SEC31A, SEC31 homolog A, COPII coat complex component, Sus scrofa [A0A287B0H0]

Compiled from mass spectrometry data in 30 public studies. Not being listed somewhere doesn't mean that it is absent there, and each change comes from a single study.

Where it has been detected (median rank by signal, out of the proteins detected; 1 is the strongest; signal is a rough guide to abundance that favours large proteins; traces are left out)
pituitary gland: no. 110 of 6400 (1 study)
pancreas: no. 430 of 6500 (2 studies, 390 to 460)
endometrium: no. 420 of 5100 (1 study)
airway leukocytes: no. 320 of 2400 (1 study)
oocytes: no. 280 of 1700 (1 study)
lung lower lobe: no. 460 of 3200 (1 study)
kidney: no. 480 of 3300 (1 study)
lung upper lobe: no. 460 of 2900 (1 study)
stomach pylorus: no. 480 of 3000 (1 study)
lung: no. 630 of 4200 (2 studies, 460 to 790)
peripheral blood mononuclear cells: no. 560 of 2800 (1 study)
duodenum: no. 620 of 3500 (1 study)
left atrium: no. 770 of 5200 (1 study)
cerebral cortex: no. 750 of 4600 (1 study)
anterior pituitary cells: no. 920 of 6400 (1 study)
liver: no. 710 of 3700 (2 studies, 680 to 740)
jejunum: no. 690 of 3500 (1 study)
right atrium: no. 870 of 5200 (1 study)
IPEC-J2 cells: no. 570 of 2000 (1 study)
IPEC-J2 cells (Sus scrofa with Salmonella enterica): no. 590 of 2100 (1 study)
heart: no. 670 of 2400 (1 study)
left ventricle: no. 980 of 5000 (1 study)
pancreatic ductal organoids: no. 1300 of 8300 (1 study)
right ventricle: no. 1000 of 5000 (1 study)
jejunum: no. 530 of 1300 (1 study)
granulosa cells: no. 890 of 3700 (2 studies, 460 to 1300)
lung: no. 1100 of 4600 (1 study)
caudate nucleus: no. 1200 of 5100 (1 study)
breast: no. 800 of 2200 (1 study)
distal colon: no. 1000 of 3200 (1 study)
jejunum (Sus scrofa domesticus with Porcine epidemic diarrhea virus): no. 640 of 1300 (1 study)
artery: no. 920 of 2100 (1 study)
longissimus dorsi muscle: no. 1600 of 5100 (1 study)
cecum: no. 1300 of 3500 (1 study)
vocal fold: no. 960 of 1600 (1 study)
ileum: no. 1400 of 3300 (1 study)
stomach fundus: no. 1200 of 2400 (1 study)
proximal colon: no. 1700 of 3500 (1 study)
skeletal muscle: no. 1600 of 3000 (1 study)
heart left ventricle: no. 2000 of 3500 (1 study)

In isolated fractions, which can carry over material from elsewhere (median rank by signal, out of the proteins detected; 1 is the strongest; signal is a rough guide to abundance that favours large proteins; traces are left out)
stomach, decellularized extracellular matrix: no. 160 of 660 (1 study)
liver, microsomes: no. 320 of 1800 (1 study)
small intestine, decellularized extracellular matrix: no. 220 of 730 (1 study)
liver, cytosol: no. 370 of 1300 (1 study)
artery, decellularized extracellular matrix: no. 640 of 2400 (1 study)

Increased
Duchenne muscular dystrophy model (DMD exon 52 deletion) vs wild type, in skeletal muscle (tibialis cranialis) of 3.5-month-old pigs: 1.7x (n=3)

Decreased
6 months vs 0 months old, large-body Lijiang pigs, in longissimus dorsi muscle of large-body Lijiang pigs: 1.8x (n=3)
6 months vs 0 months old, small-body Lijiang pigs, in longissimus dorsi muscle of small-body Lijiang pigs: 1.6x (n=3)